Title: GID8 – Glucose-induced degradation protein 8 homolog in Homo sapiens (entries 1 to 240 of 480)

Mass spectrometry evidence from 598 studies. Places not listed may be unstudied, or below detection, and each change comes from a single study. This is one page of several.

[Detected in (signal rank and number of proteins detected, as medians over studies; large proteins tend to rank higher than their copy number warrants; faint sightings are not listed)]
JJN-3 cells — no. 750 of 8400 (1 study)
bone marrow mesenchymal stem cells — no. 910 of 4000 (1 study)
soleus muscle — no. 1200 of 5800 (1 study)
NCI-H929 cells — no. 1600 of 8500 (1 study)
cancer cell lines — no. 1500 of 6900 (2 studies, 1200 to 1700)
HCC1937 cells — no. 1200 of 4100 (1 study)
blood — no. 1100 of 3400 (1 study)
colon cancer cells — no. 1500 of 6100 (1 study)
HEK293T cells (Homo sapiens with Severe acute respiratory syndrome coronavirus 2) — no. 1400 of 5200 (1 study)
head and neck squamous cell carcinoma tumor — no. 1900 of 9200 (1 study)
bone marrow reticulocytes — no. 820 of 1700 (1 study)
BeWo b30 cells — no. 1300 of 4000 (1 study)
LM3 cells — no. 1500 of 5300 (1 study)
CHME3 cells — no. 1300 of 3800 (1 study)
organotypic epidermis — no. 1800 of 6700 (1 study)
urothelial tumor cells — no. 1300 of 3700 (1 study)
diffuse intrinsic pontine glioma cells — no. 1200 of 3300 (1 study)
Huh7 xenograft tumor (Homo sapiens with Mus musculus) — no. 1400 of 4400 (1 study)
SCaBER cells — no. 1600 of 5400 (1 study)
GP2d cells — no. 1700 of 6200 (1 study)
urothelial tumoroids — no. 1400 of 3800 (1 study)
SeAx cells — no. 1400 of 3500 (1 study)
LP-1 cells — no. 2200 of 8100 (1 study)
SK-BR-3 cells — no. 1900 of 5600 (3 studies, 1600 to 2600)
KARPAS-45 cells — no. 1400 of 3400 (1 study)
DLD-1 cells — no. 2000 of 6400 (4 studies, 1900 to 4100)
RERF-LC-KJ cells — no. 1400 of 3300 (1 study)
HMC3 cells — no. 2300 of 8100 (2 studies, 1300 to 3200)
leukemic stem/progenitor cells — no. 2300 of 7800 (1 study)
NALM-6 cells — no. 2400 of 8100 (1 study)
NCI-H660 cells — no. 2500 of 9500 (1 study)
umbilical vein endothelial cells — no. 2000 of 5900 (2 studies, 890 to 3100)
SaOS-2 cells — no. 1900 of 5400 (2 studies, 1500 to 2300)
OPM-2 cells — no. 2400 of 8100 (1 study)
Flp-In 293 cells — no. 2300 of 7700 (1 study)
MO3.13 cells — no. 1100 of 1600 (1 study)
peripheral blood AML blasts — no. 2000 of 5500 (1 study)
HCT-15 cells — no. 2100 of 5900 (2 studies, 930 to 3300)
ABC-1 cells — no. 1600 of 3300 (1 study)
BT-474 cells — no. 2200 of 6100 (3 studies, 1900 to 4300)
hTERT RPE-1 cells — no. 2500 of 7800 (2 studies, 2500 to 2600)
OVCAR-8 cells — no. 2300 of 6300 (2 studies, 1800 to 2700)
SK-MEL-2 cells — no. 2300 of 6600 (1 study)
A375R cells — no. 2200 of 5600 (1 study)
pancreatic cancer cell lines — no. 1700 of 3500 (1 study)
glioma stem cells — no. 2400 of 7000 (3 studies, 1500 to 5300)
T47D cells — no. 2200 of 5600 (5 studies, 1200 to 3200)
skin organoid epidermis — no. 2400 of 7100 (1 study)
mobilized peripheral blood CD34+ cells — no. 2600 of 8300 (1 study)
RS4;11 cells — no. 2200 of 5800 (1 study)
KG-1 cells — no. 2300 of 6000 (1 study)
cultured breast cell line — no. 2500 of 6900 (1 study)
MOLT-4 cells — no. 2200 of 5600 (2 studies, 1900 to 2500)
cancer-associated fibroblasts — no. 2400 of 6400 (1 study)
MM6 cells — no. 2300 of 5900 (1 study)
pancreatic duct-like organoids — no. 2100 of 5200 (2 studies, 1100 to 3200)
QBI-293 cells — no. 2500 of 7000 (1 study)
KG-1a cells — no. 2300 of 6000 (1 study)
AC16 cells — no. 2400 of 6500 (2 studies, 2400 to 2500)
Jurkat cells — no. 2300 of 5900 (16 studies, middle half 1800 to 3400)
SET-2 cells — no. 2300 of 5900 (1 study)
luminal progenitor cells — no. 2300 of 5800 (1 study)
cerebellum — no. 1800 of 3300 (1 study)
pancreatic stellate cells — no. 2000 of 4200 (1 study)
T2 cells — no. 2100 of 4700 (1 study)
HMEC-1 cells — no. 1800 of 3300 (1 study)
K562 cells — no. 2400 of 5900 (17 studies, middle half 2100 to 2700)
MDA-MB-231 cells — no. 2400 of 6200 (17 studies, middle half 2200 to 3500)
HEK293T cells — no. 2300 of 5600 (32 studies, middle half 1700 to 3000)
SKM-1 cells — no. 2400 of 6000 (1 study)
SU-DIPGXIII cells — no. 1600 of 2600 (1 study)
cholangiocytes — no. 2700 of 7500 (1 study)
HUVEC-CS cells — no. 2400 of 5900 (1 study)
intestinal epithelial cell monolayers — no. 2300 of 5500 (1 study)
HFFF-TERT fibroblasts (Homo sapiens with human cytomegalovirus) — no. 2700 of 7300 (1 study)
HPB-ALL cells — no. 1800 of 3200 (1 study)
HSC-6 cells — no. 1800 of 3200 (1 study)
OCI-AML3 cells — no. 2300 of 5100 (2 studies, 1500 to 3000)
urothelial cells (Homo sapiens with BK polyomavirus) — no. 2800 of 7500 (1 study)
glioblastoma stem cells — no. 1900 of 3400 (1 study)
NB4 cells — no. 2200 of 4900 (2 studies, 2000 to 2400)
cultured cancer cells — no. 2900 of 8300 (1 study)
LOUCY cells — no. 1900 of 3600 (1 study)
pancreatic cancer cells — no. 2500 of 6300 (1 study)
low-density neutrophils — no. 1800 of 3200 (1 study)
Mono-Mac-6 cells — no. 2500 of 6000 (1 study)
NT2-D1 cells — no. 2200 of 4800 (1 study)
SK-N-BE(2)-C cells — no. 2200 of 4700 (1 study)
bone marrow stromal stem cells — no. 2000 of 3700 (1 study)
MelJuSo cells — no. 2600 of 6700 (1 study)
MDA-MB-231-LM2 cells — no. 2400 of 5600 (1 study)
HEK293 Flp-In cells — no. 3000 of 8400 (1 study)
AML cells — no. 2500 of 5800 (2 studies, 2100 to 2800)
Expi293F cells — no. 1900 of 3400 (1 study)
stem cell-derived islets — no. 2200 of 4700 (1 study)
epidermis of skin equivalent — no. 2000 of 3700 (1 study)
urothelial cells — no. 2800 of 7500 (1 study)
Ramos cells — no. 2400 of 5500 (2 studies, 2000 to 2800)
LPS141 cells — no. 2700 of 6600 (1 study)
MDA-MB-415 cells — no. 2100 of 4000 (1 study)
UT-7 cells — no. 2500 of 5900 (1 study)
SUP-T1 cells — no. 1800 of 3100 (1 study)
Ewing sarcoma cells — no. 2800 of 7300 (1 study)
ALL-SIL cells — no. 1900 of 3300 (1 study)
medulloblastoma — no. 2800 of 7200 (1 study)
lymphoma cell lines — no. 3200 of 9100 (1 study)
HSB-2 cells — no. 1900 of 3300 (1 study)
A2780 cells — no. 2900 of 7600 (2 studies, 2400 to 3500)
NLF cells — no. 2000 of 3600 (1 study)
THP-1 cells — no. 2500 of 5500 (8 studies, middle half 2200 to 3300)
AMO-1 cells — no. 2500 of 5300 (1 study)
MOLM-13 cells — no. 2600 of 5800 (3 studies, 1600 to 3000)
granulosa cells — no. 2200 of 4000 (2 studies, 2100 to 2200)
HK-2 cells — no. 2300 of 4600 (2 studies)
COR-L24 cells — no. 3200 of 8500 (1 study)
fibroblasts (Homo sapiens with human cytomegalovirus) — no. 2800 of 6600 (1 study)
meibomian gland carcinoma cells — no. 2100 of 3800 (1 study)
NBL-S cells — no. 2100 of 3900 (1 study)
WaGa cells (Homo sapiens with Merkel cell polyomavirus) — no. 2200 of 4200 (1 study)
NCI-H1568 cells — no. 2900 of 7200 (1 study)
JSQ-3 cells — no. 2000 of 3300 (1 study)
glioblastoma primary cells — no. 1900 of 3200 (1 study)
SNU-C5 cells (Homo sapiens with Escherichia coli) — no. 3300 of 9100 (1 study)
CD4+ CAR-T cells — no. 2500 of 5100 (1 study)
nasal mucosa — no. 2200 of 4000 (1 study)
MOLT-16 cells — no. 2000 of 3400 (1 study)
naive pluripotent stem cells — no. 2300 of 4300 (1 study)
AML blasts — no. 2500 of 5000 (1 study)
CCRF-CEM cells — no. 2100 of 3600 (1 study)
cardiac endothelial cells — no. 3200 of 8400 (1 study)
P12-ICHIKAWA cells — no. 2000 of 3300 (1 study)
peripheral blood mononuclear cells — no. 2700 of 5900 (2 studies)
OE19 cells — no. 2000 of 3200 (1 study)
induced neurons — no. 2900 of 6700 (2 studies, 1200 to 4600)
H4 cells — no. 2500 of 5100 (1 study)
KMS-34 cells — no. 2400 of 4700 (1 study)
HEL92.1.7 cells — no. 2700 of 5800 (1 study)
EOL-1 cells — no. 2700 of 5900 (1 study)
KGN cells — no. 2100 of 3500 (1 study)
neutrophils — no. 2500 of 5000 (1 study)
SNU-C5 cells — no. 3200 of 8000 (1 study)
synovial fibroblasts — no. 2700 of 6000 (1 study)
A549-ACE2 cells — no. 2500 of 5100 (1 study)
stratum corneum — no. 2100 of 3500 (1 study)
iPSC-derived cardiomyocytes — no. 3300 of 8500 (2 studies, 2000 to 4600)
SCC-25 cells — no. 2000 of 3300 (1 study)
PL-21 cells — no. 2700 of 5700 (1 study)
THP-1 macrophages — no. 2700 of 5500 (7 studies, 1500 to 3800)
teratoma — no. 2100 of 3400 (1 study)
blood platelets — no. 2200 of 3700 (2 studies)
A549-ACE2 cells (Homo sapiens with Severe acute respiratory syndrome coronavirus 2) — no. 2600 of 5200 (1 study)
bone marrow mesenchymal stromal cells — no. 2800 of 5800 (1 study)
pluripotent stem cells — no. 2700 of 5600 (1 study)
MV4-11 cells — no. 2800 of 6000 (5 studies, 1700 to 3500)
T cells — no. 2100 of 3300 (2 studies, 1800 to 2400)
HL-60 cells — no. 2800 of 5700 (3 studies, 2500 to 3700)
NCI-H1650 cells — no. 2100 of 3300 (1 study)
Panc 10.05 cells — no. 2700 of 5500 (1 study)
PEER cells — no. 2100 of 3400 (1 study)
HPAC cells — no. 2900 of 6100 (1 study)
MEG-01 cells — no. 3100 of 7300 (2 studies, 2500 to 3700)
ML-2 cells — no. 2800 of 5800 (1 study)
adipose-derived stem cells — no. 2000 of 3100 (1 study)
MCF-7 cells — no. 3000 of 6600 (15 studies, middle half 2600 to 3600)
LS1034 cells — no. 3200 of 7900 (1 study)
jejunal enteroids — no. 3000 of 6700 (1 study)
esophagus — no. 2500 of 4700 (2 studies, 1400 to 3600)
HUVEC — no. 3400 of 8500 (3 studies, 3200 to 5600)
SW480 cells — no. 3300 of 7900 (5 studies, 2000 to 5600)
RKO cells — no. 3100 of 7000 (3 studies, 3000 to 4900)
glioblastoma cells — no. 3100 of 7200 (3 studies, 2300 to 4300)
MD55A3 cells — no. 3200 of 7700 (1 study)
293T cells — no. 2100 of 3200 (1 study)
bone marrow mesenchymal progenitor cells — no. 2200 of 3500 (1 study)
SD-1 cells — no. 2800 of 5700 (1 study)
hESC-derived organoids — no. 3100 of 7200 (1 study)
Huh7 cells — no. 3300 of 7800 (6 studies, 980 to 4800)
LUHMES cells — no. 2600 of 4700 (2 studies, 2000 to 3100)
MIA PaCa-2 cells — no. 2900 of 6100 (5 studies, 1900 to 4000)
NCI-H2030 cells — no. 2800 of 5600 (2 studies, 2600 to 3000)
MM.1S cells — no. 2900 of 5900 (7 studies, 2100 to 3200)
OCI-AML5 cells — no. 2900 of 5900 (1 study)
EGI-1 cells — no. 2800 of 5800 (1 study)
BJ-5ta cells — no. 3000 of 6400 (1 study)
HEK293 cells — no. 3100 of 6800 (31 studies, middle half 2100 to 3500)
RC-K8 cells — no. 3300 of 7800 (1 study)
PLB-985 cells — no. 2900 of 5900 (1 study)
kidney endothelial cells — no. 3500 of 8500 (1 study)
OCI-AML2 cells — no. 2700 of 5200 (2 studies, 2500 to 2900)
SUM159PT cells — no. 2800 of 5600 (5 studies, 2200 to 4700)
cortical organoids — no. 2800 of 5400 (2 studies, 2200 to 3400)
Ewing sarcoma xenograft tumors (Homo sapiens with Mus musculus) — no. 2800 of 5600 (1 study)
lentoid bodies — no. 3500 of 8700 (1 study)
aortic endothelial cells — no. 3500 of 8600 (1 study)
SQ20B cells — no. 2200 of 3200 (1 study)
THP-1 cells (Homo sapiens with Semliki Forest virus) — no. 2700 of 4900 (1 study)
SIG-M5 cells — no. 2900 of 5800 (1 study)
BT-20 cells — no. 3000 of 6000 (2 studies, 2700 to 3200)
LM2 cells — no. 3200 of 7100 (1 study)
ME-1 cells — no. 2900 of 5800 (1 study)
A549 cells (Homo sapiens with Influenza B virus) — no. 2800 of 5300 (1 study)
iPSC-derived podocytes — no. 2200 of 3400 (1 study)
TT cells — no. 3500 of 8100 (1 study)
HCT116 cells — no. 3000 of 6000 (21 studies, middle half 2300 to 3200)
AGS cells — no. 2800 of 5300 (3 studies, 2100 to 2800)
U251 cells — no. 2900 of 5400 (1 study)
SU.86.86 cells — no. 3400 of 7900 (1 study)
peripheral blood leukemia cells — no. 2900 of 5600 (3 studies, 2100 to 3300)
liver endothelial cells — no. 3600 of 8400 (1 study)
mesenchymal stem cells — no. 3200 of 6900 (2 studies, 3200 to 3300)
iPSC-derived astrocytes (Homo sapiens with JC polyomavirus) — no. 3400 of 7600 (1 study)
PC-3 cells — no. 3100 of 6400 (7 studies, 1900 to 4200)
PNT1A cells — no. 2800 of 5300 (1 study)
U2OS cells — no. 3200 of 6700 (11 studies, middle half 2200 to 3700)
1321N1 cells — no. 4100 of 11000 (1 study)
memory T cells — no. 2900 of 5500 (1 study)
embryonic stem cells — no. 3700 of 9000 (3 studies, 3500 to 4500)
endothelial cells — no. 2600 of 4300 (1 study)
A431/CCKBR cells — no. 2300 of 3500 (1 study)
brain endothelial cells — no. 3600 of 8500 (1 study)
HaCaT cells — no. 3800 of 9000 (2 studies, 3200 to 4300)
MEL202 R625G-DEG cells — no. 3500 of 7900 (1 study)
T-REx-293 cells — no. 3300 of 7100 (2 studies, 3300 to 3400)
KYSE-270 cells — no. 3600 of 8300 (1 study)
iPSC-derived macrophages — no. 3800 of 9100 (1 study)
DAOY cells — no. 3100 of 5900 (2 studies, 2700 to 3400)
A431 cells — no. 2900 of 5200 (2 studies, 1700 to 4100)
Kasumi-1 cells — no. 2800 of 5000 (2 studies, 2800 to 2900)
BT-549 cells — no. 3300 of 7000 (1 study)
NB1 cells — no. 3600 of 8300 (2 studies, 3000 to 4200)
SK-MEL-239 cells — no. 2700 of 4700 (1 study)
A375 cells — no. 3100 of 6100 (9 studies, middle half 2700 to 3300)
neural stem cells — no. 3700 of 8400 (2 studies, 3100 to 4300)
SK-OV-3 cells — no. 2500 of 3900 (1 study)
RPMI-8226 cells — no. 3100 of 6200 (2 studies, 1900 to 4400)
HAP1 cells — no. 3400 of 7100 (7 studies, 2400 to 4400)
A549 cells (Homo sapiens with Simian adenovirus Y25 with Severe acute respiratory syndrome coronavirus 2) — no. 3200 of 6400 (1 study)
LS180 cells — no. 4200 of 11000 (1 study)
lung endothelial cells — no. 3700 of 8500 (1 study)
iPSC-derived neuronal cells — no. 3500 of 7600 (1 study)